# Bos taurus NDUFS7 – NADH dehydrogenase [ubiquinone] iron-sulfur protein 7, mitochondrial

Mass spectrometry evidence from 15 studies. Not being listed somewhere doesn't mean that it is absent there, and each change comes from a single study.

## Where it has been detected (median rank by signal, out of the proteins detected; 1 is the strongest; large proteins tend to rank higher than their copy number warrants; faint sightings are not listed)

  myoblasts | no. 180 of 4800 (1 study)
  sperm | no. 580 of 1700 (3 studies, 570 to 600)
  kidney | no. 1200 of 5200 (1 study)
  8-12 cell embryo | no. 720 of 1600 (1 study)
  cerebral cortex | no. 650 of 1200 (1 study)
  4-6 cell embryo | no. 780 of 1600 (1 study)
  embryo | no. 820 of 1700 (1 study)
  granulosa cells | no. 1300 of 4100 (1 study)
  blastocyst | no. 1000 of 2200 (2 studies, 940 to 1100)
  arcuate nucleus | no. 1600 of 4300 (1 study)
  rumen epithelium | no. 1700 of 3000 (1 study)
  anterior pituitary | no. 2200 of 3800 (1 study)

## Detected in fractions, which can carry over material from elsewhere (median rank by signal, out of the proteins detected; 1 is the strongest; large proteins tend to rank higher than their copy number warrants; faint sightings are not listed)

  heart, mitochondria | no. 40 of 3500 (1 study)
  rod outer segments, membranes | no. 870 of 2900 (1 study)